## SM 18:1;O2/15:0

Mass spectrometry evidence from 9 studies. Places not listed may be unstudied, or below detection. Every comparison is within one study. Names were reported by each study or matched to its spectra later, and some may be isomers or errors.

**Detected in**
blood plasma (Homo sapiens)  2 studies
Jurkat cells (Homo sapiens)  1 study
activated T cell blasts (Homo sapiens)  1 study
cecum (Mus musculus)  1 study
cecum (Mus musculus with Bacteroides thetaiotaomicron)  1 study
lung (Mus musculus)  1 study
lung (Mus musculus with Mycobacterium tuberculosis)  1 study
cerebral cortex (Mus musculus)  1 study
CD4+ T cells (Mus musculus)  1 study

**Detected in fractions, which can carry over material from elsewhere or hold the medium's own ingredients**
frontal cortex, extracellular vesicles (Homo sapiens)  1 study

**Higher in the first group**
colorectal cancer vs healthy controls [human feces]: 2.5x (n=30)